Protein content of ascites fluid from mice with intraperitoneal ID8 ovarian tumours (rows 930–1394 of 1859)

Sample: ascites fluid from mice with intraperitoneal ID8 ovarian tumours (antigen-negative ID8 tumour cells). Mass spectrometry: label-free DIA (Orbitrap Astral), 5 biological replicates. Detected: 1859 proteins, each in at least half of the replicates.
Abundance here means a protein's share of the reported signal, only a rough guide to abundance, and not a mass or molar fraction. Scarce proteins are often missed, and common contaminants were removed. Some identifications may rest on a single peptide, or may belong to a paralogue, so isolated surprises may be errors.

| gene | protein name | share (ppm) |
| --- | --- | --- |
| Atf6b | Cyclic AMP-dependent transcription factor ATF-6 beta | 6.7 |
| Plec | Plectin | 6.7 |
| Rpl10a | Large ribosomal subunit protein uL1 | 6.6 |
| Fasn | Fatty acid synthase | 6.6 |
| Sema3d | Semaphorin-3D | 6.6 |
| Rab8b | Ras-related protein Rab-8B | 6.6 |
| Vars1 | Valine--tRNA ligase | 6.6 |
| Wfikkn2 | WAP, Kazal, immunoglobulin, Kunitz and NTR domain-containing protein 2 | 6.6 |
| B4galt5 | Beta-1,4-galactosyltransferase 5 | 6.6 |
| Ep400 | E1A-binding protein p400 | 6.6 |
| Ywhab | 14-3-3 protein beta/alpha | 6.5 |
| Gpc1 | Glypican-1 | 6.5 |
| Robo1 | Roundabout homolog 1 | 6.5 |
| Usp5 | Ubiquitin carboxyl-terminal hydrolase 5 | 6.5 |
| Basp1 | Brain acid soluble protein 1 | 6.5 |
| Vcan | Versican core protein | 6.5 |
| Asah1 | Acid ceramidase | 6.5 |
| Myg1 | MYG1 exonuclease | 6.4 |
| Pnpo | Pyridoxine-5'-phosphate oxidase | 6.4 |
| Ranbp1 | Ran-specific GTPase-activating protein | 6.4 |
| Nars1 | Asparagine--tRNA ligase, cytoplasmic | 6.4 |
| Trem2 | Triggering receptor expressed on myeloid cells 2 | 6.4 |
| Ogt | UDP-N-acetylglucosamine--peptide N-acetylglucosaminyltransferase 110 kDa subunit | 6.4 |
| Hspe1 | 10 kDa heat shock protein, mitochondrial | 6.4 |
| Eml2 | Echinoderm microtubule-associated protein-like 2 | 6.4 |
| Hspb1 | Heat shock protein beta-1 | 6.4 |
| Hspd1 | 60 kDa heat shock protein, mitochondrial | 6.4 |
| Cand1 | Cullin-associated NEDD8-dissociated protein 1 | 6.4 |
| Tyro3 | Tyrosine-protein kinase receptor TYRO3 | 6.4 |
| Acot7 | Cytosolic acyl coenzyme A thioester hydrolase | 6.4 |
| Arhgap1 | Rho GTPase-activating protein 1 | 6.3 |
| Kpnb1 | Importin subunit beta-1 | 6.3 |
| Lox | Protein-lysine 6-oxidase | 6.3 |
| Cadm4 | Cell adhesion molecule 4 | 6.3 |
| Snx3 | Sorting nexin-3 | 6.3 |
| Lag3 | Lymphocyte activation gene 3 protein | 6.3 |
| Pld3 | 5'-3' exonuclease PLD3 | 6.2 |
| Sars1 | Serine--tRNA ligase, cytoplasmic | 6.2 |
| Npepps | Puromycin-sensitive aminopeptidase | 6.2 |
| Cmpk1 | UMP-CMP kinase | 6.1 |
| Ehd1 | EH domain-containing protein 1 | 6.1 |
| Chst12 | Carbohydrate sulfotransferase 12 | 6.1 |
| Ckb | Creatine kinase B-type | 6.1 |
| Snca | Alpha-synuclein | 6.1 |
| Dpt | Dermatopontin | 6.1 |
| Fbn1 | Fibrillin-1 | 6.1 |
| Kars1 | Lysine--tRNA ligase | 6.1 |
| Gpx4 | Phospholipid hydroperoxide glutathione peroxidase GPX4 | 6 |
| Fkbp1a | Peptidyl-prolyl cis-trans isomerase FKBP1A | 6 |
| Hnrnpab | Heterogeneous nuclear ribonucleoprotein A/B | 6 |
| Gsdma2/Gsdma | Gasdermin-A2 | 6 |
| Stip1 | Stress-induced-phosphoprotein 1 | 5.9 |
| S100a8 | Protein S100-A8 | 5.9 |
| Ndrg1 | Protein NDRG1 | 5.9 |
| Rpsa | Small ribosomal subunit protein uS2 | 5.9 |
| Scpep1 | Retinoid-inducible serine carboxypeptidase | 5.9 |
| Cct8 | T-complex protein 1 subunit theta | 5.9 |
| Tmprss11b | Transmembrane protease serine 11B-like protein | 5.9 |
| Xylt2 | Xylosyltransferase 2 | 5.9 |
| Mxra8 | Matrix remodeling-associated protein 8 | 5.8 |
| Jag1 | Protein jagged-1 | 5.8 |
| Atf6 | Cyclic AMP-dependent transcription factor ATF-6 alpha | 5.8 |
| Trim28 | Transcription intermediary factor 1-beta | 5.8 |
| Oplah | 5-oxoprolinase | 5.8 |
| Mdh2 | Malate dehydrogenase, mitochondrial | 5.8 |
| Eif3a | Eukaryotic translation initiation factor 3 subunit A | 5.8 |
| Capg | Macrophage-capping protein | 5.7 |
| Vwa5a | von Willebrand factor A domain-containing protein 5A | 5.7 |
| Rps16 | Small ribosomal subunit protein uS9 | 5.7 |
| Adam15 | Disintegrin and metalloproteinase domain-containing protein 15 | 5.7 |
| Rps7 | Small ribosomal subunit protein eS7 | 5.7 |
| Angptl6 | Angiopoietin-related protein 6 | 5.7 |
| Arsb | Arylsulfatase B | 5.7 |
| Osmr | Oncostatin-M-specific receptor subunit beta | 5.7 |
| Rab6a | Ras-related protein Rab-6A | 5.7 |
| Pla2g15 | Lysosomal phospholipase A and acyltransferase | 5.6 |
| Galnt2 | Polypeptide N-acetylgalactosaminyltransferase 2 | 5.6 |
| Nectin2 | Nectin-2 | 5.6 |
| Gas1 | Growth arrest-specific protein 1 | 5.6 |
| Akr1e2 | 1,5-anhydro-D-fructose reductase | 5.6 |
| Celsr3 | Cadherin EGF LAG seven-pass G-type receptor 3 | 5.6 |
| Amh | Muellerian-inhibiting factor | 5.6 |
| Copa | Coatomer subunit alpha | 5.6 |
| Ehd4 | EH domain-containing protein 4 | 5.6 |
| Kit | Mast/stem cell growth factor receptor Kit | 5.5 |
| Eif3d | Eukaryotic translation initiation factor 3 subunit D | 5.5 |
| Aco1 | Cytoplasmic aconitate hydratase | 5.5 |
| Galns | N-acetylgalactosamine-6-sulfatase | 5.5 |
| Fgl1 | Fibrinogen-like protein 1 | 5.5 |
| Hbb-bh1 | Hemoglobin subunit beta-H1 | 5.5 |
| Sptbn1 | Spectrin beta chain, non-erythrocytic 1 | 5.5 |
| Rars1 | Arginine--tRNA ligase, cytoplasmic | 5.5 |
| Cd74 | H-2 class II histocompatibility antigen gamma chain | 5.5 |
| Ly6d | Lymphocyte antigen 6D | 5.4 |
| E0CYV9 | Uncharacterized protein C4orf54 homolog | 5.4 |
| Txnrd2 | Thioredoxin reductase 2, mitochondrial | 5.4 |
| Egflam | Pikachurin | 5.4 |
| Sema4a | Semaphorin-4A | 5.4 |
| Anp32a | Acidic leucine-rich nuclear phosphoprotein 32 family member A | 5.4 |
| Tars1 | Threonine--tRNA ligase 1, cytoplasmic | 5.4 |
| Lypla1 | Acyl-protein thioesterase 1 | 5.4 |
| Ptms | Parathymosin | 5.4 |
| Fcgr2 | Low affinity immunoglobulin gamma Fc region receptor II | 5.4 |
| Acly | ATP-citrate synthase | 5.4 |
| Acot1 | Acyl-coenzyme A thioesterase 1 | 5.4 |
| Matn2 | Matrilin-2 | 5.4 |
| Cops6 | COP9 signalosome complex subunit 6 | 5.3 |
| Ltbp2 | Latent-transforming growth factor beta-binding protein 2 | 5.3 |
| Skp1 | S-phase kinase-associated protein 1 | 5.3 |
| Rsu1 | Ras suppressor protein 1 | 5.3 |
| Uap1l1 | UDP-N-acetylhexosamine pyrophosphorylase-like protein 1 | 5.3 |
| Shbg | Sex hormone-binding globulin | 5.3 |
| Parvb | Beta-parvin | 5.3 |
| Gclc | Glutamate--cysteine ligase catalytic subunit | 5.3 |
| Atp6ap2 | Renin receptor | 5.3 |
| Pdlim1 | PDZ and LIM domain protein 1 | 5.3 |
| Pde6c | Cone cGMP-specific 3',5'-cyclic phosphodiesterase subunit alpha' | 5.3 |
| Smpd1 | Sphingomyelin phosphodiesterase | 5.2 |
| Cd55 | Complement decay-accelerating factor, GPI-anchored | 5.2 |
| Gkn2 | Gastrokine-2 | 5.2 |
| Bicdl1 | BICD family-like cargo adapter 1 | 5.2 |
| Cadm1 | Cell adhesion molecule 1 | 5.2 |
| Prkcsh | Glucosidase 2 subunit beta | 5.2 |
| Hpn | Serine protease hepsin | 5.2 |
| Ttll12 | Tubulin--tyrosine ligase-like protein 12 | 5.2 |
| Arsg | Arylsulfatase G | 5.2 |
| Pgls | 6-phosphogluconolactonase | 5.1 |
| Bmp3 | Bone morphogenetic protein 3 | 5.1 |
| Psmd13 | 26S proteasome non-ATPase regulatory subunit 13 | 5.1 |
| Adam17 | Disintegrin and metalloproteinase domain-containing protein 17 | 5.1 |
| Ephb4 | Ephrin type-B receptor 4 | 5.1 |
| Xpo1 | Exportin-1 | 5.1 |
| Reg3b | Regenerating islet-derived protein 3-beta | 5.1 |
| Atp6v1a | V-type proton ATPase catalytic subunit A | 5.1 |
| Naxe | NAD(P)H-hydrate epimerase | 5.1 |
| Guca2b | Guanylate cyclase activator 2B | 5.1 |
| Dsp | Desmoplakin | 5.1 |
| Tcp1 | T-complex protein 1 subunit alpha | 5.1 |
| Hk1 | Hexokinase-1 | 5.1 |
| Qdpr | Dihydropteridine reductase | 5.1 |
| Dpep1 | Dipeptidase 1 | 5.1 |
| Ykt6 | Synaptobrevin homolog YKT6 | 5.1 |
| Blvra | Biliverdin reductase A | 5 |
| Pafah1b1 | Platelet-activating factor acetylhydrolase IB subunit beta | 5 |
| Pfas | Phosphoribosylformylglycinamidine synthase | 5 |
| Gars1 | Glycine--tRNA ligase | 5 |
| Nutf2 | Nuclear transport factor 2 | 5 |
| Ap2a2 | AP-2 complex subunit alpha-2 | 4.9 |
| Rps28 | Small ribosomal subunit protein eS28 | 4.9 |
| Wars1 | Tryptophan--tRNA ligase, cytoplasmic | 4.9 |
| Esam | Endothelial cell-selective adhesion molecule | 4.9 |
| Psmd5 | 26S proteasome non-ATPase regulatory subunit 5 | 4.9 |
| Cd48 | CD48 antigen | 4.9 |
| Sema3f | Semaphorin-3F | 4.9 |
| Cgref1 | Cell growth regulator with EF hand domain protein 1 | 4.9 |
| Pcbp2 | Poly(rC)-binding protein 2 | 4.9 |
| Mmp8 | Neutrophil collagenase | 4.9 |
| Pld4 | 5'-3' exonuclease PLD4 | 4.9 |
| Etf1 | Eukaryotic peptide chain release factor subunit 1 | 4.9 |
| Cs | Citrate synthase, mitochondrial | 4.8 |
| Puf60 | Poly(U)-binding-splicing factor PUF60 | 4.8 |
| Rarres2 | Retinoic acid receptor responder protein 2 | 4.8 |
| Qpct | Glutaminyl-peptide cyclotransferase | 4.8 |
| Fabp4 | Fatty acid-binding protein, adipocyte | 4.8 |
| Gabarapl2 | Gamma-aminobutyric acid receptor-associated protein-like 2 | 4.8 |
| Adgrg6 | Adhesion G-protein coupled receptor G6 | 4.8 |
| Cct2 | T-complex protein 1 subunit beta | 4.8 |
| Pdgfrb | Platelet-derived growth factor receptor beta | 4.8 |
| Rbm3 | RNA-binding protein 3 | 4.8 |
| Hdgf | Hepatoma-derived growth factor | 4.8 |
| Il4r | Interleukin-4 receptor subunit alpha | 4.7 |
| Adamtsl2 | ADAMTS-like protein 2 | 4.7 |
| Isoc1 | Isochorismatase domain-containing protein 1 | 4.7 |
| Plvap | Plasmalemma vesicle-associated protein | 4.7 |
| Bsg | Basigin | 4.7 |
| Prxl2a | Peroxiredoxin-like 2A | 4.7 |
| Colec12 | Collectin-12 | 4.7 |
| Stmn2 | Stathmin-2 | 4.7 |
| Rab2a | Ras-related protein Rab-2A | 4.7 |
| Fis1 | Mitochondrial fission 1 protein | 4.6 |
| Gaa | Lysosomal alpha-glucosidase | 4.6 |
| Gpc4 | Glypican-4 | 4.6 |
| Ap2b1 | AP-2 complex subunit beta | 4.6 |
| Set | Protein SET | 4.6 |
| Aox3 | Aldehyde oxidase 3 | 4.6 |
| Cct3 | T-complex protein 1 subunit gamma | 4.6 |
| Anxa1 | Annexin A1 | 4.6 |
| Clic4 | Chloride intracellular channel protein 4 | 4.5 |
| Rexo2 | Oligoribonuclease, mitochondrial | 4.5 |
| Hnrnpa2b1 | Heterogeneous nuclear ribonucleoproteins A2/B1 | 4.5 |
| Pa2g4 | Proliferation-associated protein 2G4 | 4.5 |
| Snd1 | Staphylococcal nuclease domain-containing protein 1 | 4.5 |
| Myh10 | Myosin-10 | 4.5 |
| Cpd | Carboxypeptidase D | 4.5 |
| Ptpa | Serine/threonine-protein phosphatase 2A activator | 4.5 |
| Steap3 | Metalloreductase STEAP3 | 4.5 |
| Marcksl1 | MARCKS-related protein | 4.5 |
| Arhgdib | Rho GDP-dissociation inhibitor 2 | 4.4 |
| Eif3l | Eukaryotic translation initiation factor 3 subunit L | 4.4 |
| Itga5 | Integrin alpha-5 | 4.4 |
| Xpnpep1 | Xaa-Pro aminopeptidase 1 | 4.4 |
| Sema3a | Semaphorin-3A | 4.4 |
| Hagh | Hydroxyacylglutathione hydrolase, mitochondrial | 4.4 |
| Mat2a | S-adenosylmethionine synthase isoform type-2 | 4.4 |
| Map4 | Microtubule-associated protein 4 | 4.4 |
| Pdia4 | Protein disulfide-isomerase A4 | 4.4 |
| Ilf2 | Interleukin enhancer-binding factor 2 | 4.4 |
| Ola1 | Obg-like ATPase 1 | 4.4 |
| Galnt1 | Polypeptide N-acetylgalactosaminyltransferase 1 | 4.4 |
| Cx3cl1 | Fractalkine | 4.3 |
| Cct5 | T-complex protein 1 subunit epsilon | 4.3 |
| Plek | Pleckstrin | 4.3 |
| Eif2s3x | Eukaryotic translation initiation factor 2 subunit 3, X-linked | 4.3 |
| Arl8b | ADP-ribosylation factor-like protein 8B | 4.3 |
| Rps9 | Small ribosomal subunit protein uS4 | 4.3 |
| Mgat1 | Alpha-1,3-mannosyl-glycoprotein 2-beta-N-acetylglucosaminyltransferase | 4.3 |
| Ngp | Neutrophilic granule protein | 4.3 |
| H1-4 | Histone H1.4 | 4.3 |
| Nt5dc1 | 5'-nucleotidase domain-containing protein 1 | 4.3 |
| Pafah1b3 | Platelet-activating factor acetylhydrolase IB subunit alpha1 | 4.3 |
| Eif2s1 | Eukaryotic translation initiation factor 2 subunit 1 | 4.3 |
| Slc38a10 | Solute carrier family 38 member 10 | 4.3 |
| Gart | Trifunctional purine biosynthetic protein adenosine-3 | 4.3 |
| Ang | Angiogenin | 4.3 |
| Itgam | Integrin alpha-M | 4.3 |
| Nhlrc3 | NHL repeat-containing protein 3 | 4.3 |
| Stmn1 | Stathmin | 4.3 |
| Lgi2 | Leucine-rich repeat LGI family member 2 | 4.2 |
| Mtap | S-methyl-5'-thioadenosine phosphorylase | 4.2 |
| Carhsp1 | Calcium-regulated heat stable protein 1 | 4.2 |
| Lmnb1 | Lamin-B1 | 4.2 |
| Capza2 | F-actin-capping protein subunit alpha-2 | 4.2 |
| Ppp1r7 | Protein phosphatase 1 regulatory subunit 7 | 4.2 |
| Asgr1 | Asialoglycoprotein receptor 1 | 4.2 |
| Aars1 | Alanine--tRNA ligase, cytoplasmic | 4.2 |
| Cdh17 | Cadherin-17 | 4.2 |
| Pygm | Glycogen phosphorylase, muscle form | 4.2 |
| Pdcd6ip | Programmed cell death 6-interacting protein | 4.2 |
| Mpo | Myeloperoxidase | 4.2 |
| Nasp | Nuclear autoantigenic sperm protein | 4.2 |
| Ermap | Erythroid membrane-associated protein | 4.2 |
| Rps15a | Small ribosomal subunit protein uS8 | 4.1 |
| Naca | Nascent polypeptide-associated complex subunit alpha, muscle-specific form | 4.1 |
| Comp | Cartilage oligomeric matrix protein | 4.1 |
| Scg3 | Secretogranin-3 | 4.1 |
| Gxylt1 | Glucoside xylosyltransferase 1 | 4.1 |
| Tpm1 | Tropomyosin alpha-1 chain | 4.1 |
| Thop1 | Thimet oligopeptidase | 4.1 |
| Got2 | Aspartate aminotransferase, mitochondrial | 4.1 |
| Mrpl45 | Large ribosomal subunit protein mL45 | 4.1 |
| Aplp1 | Amyloid beta precursor like protein 1 | 4.1 |
| Eml4 | Echinoderm microtubule-associated protein-like 4 | 4.1 |
| Ppp1ca | Serine/threonine-protein phosphatase PP1-alpha catalytic subunit | 4.1 |
| Dcbld2 | Discoidin, CUB and LCCL domain-containing protein 2 | 4.1 |
| Anxa3 | Annexin A3 | 4 |
| Nudc | Nuclear migration protein nudC | 4 |
| Cdk6 | Cyclin-dependent kinase 6 | 4 |
| Eif6 | Eukaryotic translation initiation factor 6 | 4 |
| Siae | Sialate O-acetylesterase | 4 |
| Usp14 | Ubiquitin carboxyl-terminal hydrolase 14 | 4 |
| Retnla | Resistin-like alpha | 4 |
| L1cam | Neural cell adhesion molecule L1 | 4 |
| Rpusd2 | Pseudouridylate synthase RPUSD2 | 4 |
| Pdcd6 | Programmed cell death protein 6 | 4 |
| Mucl2 | Mucin-like protein 2 | 4 |
| Pdxk | Pyridoxal kinase | 4 |
| Adamtsl4 | ADAMTS-like protein 4 | 4 |
| Plxdc1 | Plexin domain-containing protein 1 | 3.9 |
| Rida | 2-iminobutanoate/2-iminopropanoate deaminase | 3.9 |
| Serpinb2 | Plasminogen activator inhibitor 2, macrophage | 3.9 |
| Nt5c3a | Cytosolic 5'-nucleotidase 3A | 3.9 |
| Ptprs | Receptor-type tyrosine-protein phosphatase S | 3.9 |
| Anp32b | Acidic leucine-rich nuclear phosphoprotein 32 family member B | 3.9 |
| Zyx | Zyxin | 3.9 |
| Col16a1 | Collagen alpha-1(XVI) chain | 3.9 |
| Notch3 | Neurogenic locus notch homolog protein 3 | 3.9 |
| Plin3 | Perilipin-3 | 3.9 |
| Pitpna | Phosphatidylinositol transfer protein alpha isoform | 3.9 |
| Psmd11 | 26S proteasome non-ATPase regulatory subunit 11 | 3.9 |
| Ptprz1 | Receptor-type tyrosine-protein phosphatase zeta | 3.9 |
| G3bp1 | Ras GTPase-activating protein-binding protein 1 | 3.9 |
| Obp1a | Odorant-binding protein 1a | 3.9 |
| Ipo5 | Importin-5 | 3.9 |
| Ybx1 | Y-box-binding protein 1 | 3.9 |
| Psmd3 | 26S proteasome non-ATPase regulatory subunit 3 | 3.8 |
| Cab39 | Calcium-binding protein 39 | 3.8 |
| Adh5 | Alcohol dehydrogenase class-3 | 3.8 |
| Ap2m1 | AP-2 complex subunit mu | 3.8 |
| Slpi | Antileukoproteinase | 3.8 |
| Ppm1b | Protein phosphatase 1B | 3.8 |
| Psmd14 | 26S proteasome non-ATPase regulatory subunit 14 | 3.8 |
| Dhrs11 | Dehydrogenase/reductase SDR family member 11 | 3.8 |
| Rpl34 | Large ribosomal subunit protein eL34 | 3.8 |
| Smpdl3b | Acid sphingomyelinase-like phosphodiesterase 3b | 3.8 |
| Twf1 | Twinfilin-1 | 3.8 |
| Rps20 | Small ribosomal subunit protein uS10 | 3.8 |
| Map2k1 | Dual specificity mitogen-activated protein kinase kinase 1 | 3.8 |
| Syncrip | Heterogeneous nuclear ribonucleoprotein Q | 3.8 |
| Epdr1 | Mammalian ependymin-related protein 1 | 3.8 |
| Cct4 | T-complex protein 1 subunit delta | 3.7 |
| Sec23a | Protein transport protein Sec23A | 3.7 |
| Cela3b | Chymotrypsin-like elastase family member 3B | 3.7 |
| Aldoc | Fructose-bisphosphate aldolase C | 3.7 |
| Plod3 | Multifunctional procollagen lysine hydroxylase and glycosyltransferase LH3 | 3.7 |
| Pmel | Melanocyte protein PMEL | 3.7 |
| Cul1 | Cullin-1 | 3.7 |
| Arl1 | ADP-ribosylation factor-like protein 1 | 3.7 |
| Eif4e | Eukaryotic translation initiation factor 4E | 3.7 |
| Glrx3 | Glutaredoxin-3 | 3.7 |
| Pcdh8 | Protocadherin-8 | 3.7 |
| Itpa | Inosine triphosphate pyrophosphatase | 3.7 |
| Galnt7 | N-acetylgalactosaminyltransferase 7 | 3.7 |
| Vps29 | Vacuolar protein sorting-associated protein 29 | 3.7 |
| Mapk3 | Mitogen-activated protein kinase 3 | 3.6 |
| Cops5 | COP9 signalosome complex subunit 5 | 3.6 |
| Chst15 | Carbohydrate sulfotransferase 15 | 3.6 |
| P01637 | Ig kappa chain V-V region T1 | 3.6 |
| Sned1 | Sushi, nidogen and EGF-like domain-containing protein 1 | 3.6 |
| Ube2l3 | Ubiquitin-conjugating enzyme E2 L3 | 3.6 |
| Epha4 | Ephrin type-A receptor 4 | 3.6 |
| Dpysl4 | Dihydropyrimidinase-related protein 4 | 3.6 |
| Pnlip | Pancreatic triacylglycerol lipase | 3.6 |
| Pcna | Proliferating cell nuclear antigen | 3.6 |
| Hnrnpc | Heterogeneous nuclear ribonucleoproteins C1/C2 | 3.6 |
| Copb1 | Coatomer subunit beta | 3.6 |
| Efnb2 | Ephrin-B2 | 3.6 |
| Alcam | CD166 antigen | 3.6 |
| Cd109 | CD109 antigen | 3.6 |
| Rhog | Rho-related GTP-binding protein RhoG | 3.5 |
| Pcyox1l | Prenylcysteine oxidase 1-like | 3.5 |
| Map1b | Microtubule-associated protein 1B | 3.5 |
| Ppp1cb | Serine/threonine-protein phosphatase PP1-beta catalytic subunit | 3.5 |
| Cd163 | Scavenger receptor cysteine-rich type 1 protein M130 | 3.5 |
| Psmd6 | 26S proteasome non-ATPase regulatory subunit 6 | 3.5 |
| Fras1 | Extracellular matrix organizing protein FRAS1 | 3.5 |
| Hdhd2 | Haloacid dehalogenase-like hydrolase domain-containing protein 2 | 3.5 |
| Pls3 | Plastin-3 | 3.5 |
| Nedd8 | Ubiquitin-like protein NEDD8 | 3.5 |
| Eif5 | Eukaryotic translation initiation factor 5 | 3.5 |
| Impa1 | Inositol monophosphatase 1 | 3.5 |
| Entpd5 | Ectonucleoside triphosphate diphosphohydrolase 5 | 3.5 |
| Npl | N-acetylneuraminate lyase | 3.4 |
| Nenf | Neudesin | 3.4 |
| Lrrc59 | Leucine-rich repeat-containing protein 59 | 3.4 |
| Septin7 | Septin-7 | 3.4 |
| Psmd2 | 26S proteasome non-ATPase regulatory subunit 2 | 3.4 |
| Itga2 | Integrin alpha-2 | 3.4 |
| Galnt10 | Polypeptide N-acetylgalactosaminyltransferase 10 | 3.4 |
| St8sia4 | CMP-N-acetylneuraminate-poly-alpha-2,8-sialyltransferase | 3.4 |
| Atp6v1b2 | V-type proton ATPase subunit B, brain isoform | 3.4 |
| Hmbs | Porphobilinogen deaminase | 3.4 |
| Bin2 | Bridging integrator 2 | 3.4 |
| Asns | Asparagine synthetase [glutamine-hydrolyzing] | 3.4 |
| Ptbp1 | Polypyrimidine tract-binding protein 1 | 3.4 |
| Metrnl | Meteorin-like protein | 3.4 |
| Pgm2 | Phosphopentomutase | 3.4 |
| Apeh | Acylamino-acid-releasing enzyme | 3.4 |
| Ppm1a | Protein phosphatase 1A | 3.4 |
| Pcbp1 | Poly(rC)-binding protein 1 | 3.4 |
| St3gal6 | Type 2 lactosamine alpha-2,3-sialyltransferase | 3.3 |
| Urod | Uroporphyrinogen decarboxylase | 3.3 |
| Tmem132a | Transmembrane protein 132A | 3.3 |
| Anxa2 | Annexin A2 | 3.3 |
| Rpl23a | Large ribosomal subunit protein uL23 | 3.3 |
| Cxcl13 | C-X-C motif chemokine 13 | 3.3 |
| Cdon | Cell adhesion molecule-related/down-regulated by oncogenes | 3.3 |
| Psmc5 | 26S proteasome regulatory subunit 8 | 3.3 |
| Notum | Palmitoleoyl-protein carboxylesterase NOTUM | 3.3 |
| Rbmxl1 | RNA binding motif protein, X-linked-like-1 | 3.3 |
| Psmd8 | 26S proteasome non-ATPase regulatory subunit 8 | 3.3 |
| Kctd8 | BTB/POZ domain-containing protein KCTD8 | 3.3 |
| Hmgb2 | High mobility group protein B2 | 3.3 |
| Psmd9 | 26S proteasome non-ATPase regulatory subunit 9 | 3.3 |
| Lama2 | Laminin subunit alpha-2 | 3.3 |
| Eif3e | Eukaryotic translation initiation factor 3 subunit E | 3.2 |
| Rnaset2a/Rnaset2b | Ribonuclease T2-A | 3.2 |
| Arpc1a | Actin-related protein 2/3 complex subunit 1A | 3.2 |
| Septin11 | Septin-11 | 3.2 |
| Pkdcc | Extracellular tyrosine-protein kinase PKDCC | 3.2 |
| Cxadr | Coxsackievirus and adenovirus receptor homolog | 3.2 |
| C1qtnf9 | Complement C1q and tumor necrosis factor-related protein 9 | 3.2 |
| Gsdmd | Gasdermin-D | 3.2 |
| Copb2 | Coatomer subunit beta' | 3.2 |
| Ptpn6 | Tyrosine-protein phosphatase non-receptor type 6 | 3.2 |
| Eif3b | Eukaryotic translation initiation factor 3 subunit B | 3.2 |
| Psmc1 | 26S proteasome regulatory subunit 4 | 3.2 |
| Map1lc3b | Microtubule-associated protein 1 light chain 3 beta | 3.2 |
| Hnrnpl | Heterogeneous nuclear ribonucleoprotein L | 3.2 |
| Uchl3 | Ubiquitin carboxyl-terminal hydrolase isozyme L3 | 3.2 |
| Actr1a | Alpha-centractin | 3.2 |
| Pbdc1 | Protein PBDC1 | 3.2 |
| Arf6 | ADP-ribosylation factor 6 | 3.2 |
| Rps8 | Small ribosomal subunit protein eS8 | 3.2 |
| Eno3 | Beta-enolase | 3.1 |
| Cct6a | T-complex protein 1 subunit zeta | 3.1 |
| Hmcn2 | Hemicentin-2 | 3.1 |
| Coro1c | Coronin-1C | 3.1 |
| Sfpq | Splicing factor, proline- and glutamine-rich | 3.1 |
| Pklr | Pyruvate kinase PKLR | 3.1 |
| Spr | Sepiapterin reductase | 3.1 |
| Ap1b1 | AP-1 complex subunit beta-1 | 3.1 |
| Add1 | Alpha-adducin | 3.1 |
| Cd84 | SLAM family member 5 | 3.1 |
| Macroh2a1 | Core histone macro-H2A.1 | 3.1 |
| Vps26a | Vacuolar protein sorting-associated protein 26A | 3.1 |
| Cops2 | COP9 signalosome complex subunit 2 | 3 |
| Ak2 | Adenylate kinase 2, mitochondrial | 3 |
| Gdf6 | Growth/differentiation factor 6 | 3 |
| Selp | P-selectin | 3 |
| Lasp1 | LIM and SH3 domain protein 1 | 3 |
| Vapa | Vesicle-associated membrane protein-associated protein A | 3 |
| Ppt1 | Palmitoyl-protein thioesterase 1 | 3 |
| Gnpda2 | Glucosamine-6-phosphate deaminase 2 | 3 |
| Lepr | Leptin receptor | 3 |
| Hars1 | Histidine--tRNA ligase, cytoplasmic | 3 |
| Rps24 | Small ribosomal subunit protein eS24 | 3 |
| Ptprj | Receptor-type tyrosine-protein phosphatase eta | 3 |
| Apex1 | DNA repair nuclease/redox regulator APEX1 | 3 |
| Rpl7a | Large ribosomal subunit protein eL8 | 3 |
| Rps26 | Small ribosomal subunit protein eS26 | 3 |
| Tubb2b | Tubulin beta-2B chain | 2.9 |
| Srm | Spermidine synthase | 2.9 |
| Igfbp1 | Insulin-like growth factor-binding protein 1 | 2.9 |
| Ltbp3 | Latent-transforming growth factor beta-binding protein 3 | 2.9 |
| Tsn | Translin | 2.9 |
| Bub3 | Mitotic checkpoint protein BUB3 | 2.9 |
| Rpl7 | Large ribosomal subunit protein uL30 | 2.9 |
| Eif3f | Eukaryotic translation initiation factor 3 subunit F | 2.9 |
| Cant1 | Soluble calcium-activated nucleotidase 1 | 2.9 |
| Rps10 | Small ribosomal subunit protein eS10 | 2.9 |
| Gask1b | Golgi-associated kinase 1B | 2.9 |
| Eif4b | Eukaryotic translation initiation factor 4B | 2.9 |
| Ddx17 | Probable ATP-dependent RNA helicase DDX17 | 2.8 |
| Galk1 | Galactokinase | 2.8 |
| Adh1 | Alcohol dehydrogenase 1 | 2.8 |
| P01798 | Ig heavy chain V-III region E109 | 2.8 |
| Igkv2-112 | Immunoglobulin kappa variable 2-112 | 2.8 |
| Ecpas | Proteasome adapter and scaffold protein ECM29 | 2.8 |
| Rtn4rl2 | Reticulon-4 receptor-like 2 | 2.8 |
| Ralb | Ras-related protein Ral-B | 2.8 |
| Sez6l | Seizure 6-like protein | 2.8 |
| H1-2/H1-3 | Histone H1.2 | 2.8 |
| Bmp2 | Bone morphogenetic protein 2 | 2.8 |
| Rps11 | Small ribosomal subunit protein uS17 | 2.8 |
| Ddb1 | DNA damage-binding protein 1 | 2.8 |
| Nif3l1 | NIF3-like protein 1 | 2.7 |
| Srsf5/Srsf6/Srsf4 | Serine/arginine-rich splicing factor 5 | 2.7 |
| Get3 | ATPase GET3 | 2.7 |
| Dao | D-amino-acid oxidase | 2.7 |
| Ppid | Peptidyl-prolyl cis-trans isomerase D | 2.7 |
| Stat1 | Signal transducer and activator of transcription 1 | 2.7 |
| Prkar1a | cAMP-dependent protein kinase type I-alpha regulatory subunit | 2.7 |
| Kel | Kell blood group glycoprotein homolog | 2.7 |
| Ppp3ca | Protein phosphatase 3 catalytic subunit alpha | 2.7 |
| Fcgrt | IgG receptor FcRn large subunit p51 | 2.7 |
| Mri1 | Methylthioribose-1-phosphate isomerase | 2.7 |
| Snrpd3 | Small nuclear ribonucleoprotein Sm D3 | 2.7 |
| Cd34 | Hematopoietic progenitor cell antigen CD34 | 2.7 |
| St3gal1 | CMP-N-acetylneuraminate-beta-galactosamide-alpha-2,3-sialyltransferase 1 | 2.7 |
| Oit3 | Oncoprotein-induced transcript 3 protein | 2.7 |
| Gcnt1 | Beta-1,3-galactosyl-O-glycosyl-glycoprotein beta-1,6-N-acetylglucosaminyltransferase | 2.7 |
| Cd36 | Platelet glycoprotein 4 | 2.7 |
| Sdc4 | Syndecan-4 | 2.7 |
| Col4a3 | Collagen alpha-3(IV) chain | 2.7 |
| Podxl | Podocalyxin | 2.7 |